== Dihydrolipoyl dehydrogenase (lpdA) in Citrobacter rodentium ==

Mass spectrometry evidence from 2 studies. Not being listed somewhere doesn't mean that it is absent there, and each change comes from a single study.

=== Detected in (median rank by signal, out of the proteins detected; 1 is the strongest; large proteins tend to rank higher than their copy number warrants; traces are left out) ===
colon epithelium (Mus musculus with Citrobacter rodentium); #3800 of 6300 (1 study)

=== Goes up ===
wild-type C. rodentium-attached cells (6 dpi) vs uninfected, in EpCAM+ colonic epithelial cells sorted from distal colon of C57BL/6 mice: 14-fold (n=3)
CRM12 C. rodentium-attached cells (6 dpi) vs uninfected, in EpCAM+ colonic epithelial cells sorted from distal colon of C57BL/6 mice: 6.3-fold (n=3)
C. rodentium-attached vs non-attached cells, wild-type infection at 6 dpi, in EpCAM+ colonic epithelial cells sorted from distal colon of C57BL/6 mice: 9.1-fold (n=3)
C. rodentium-attached vs non-attached cells, CRM12 infection at 6 dpi, in EpCAM+ colonic epithelial cells sorted from distal colon of C57BL/6 mice: 3.9-fold (n=3)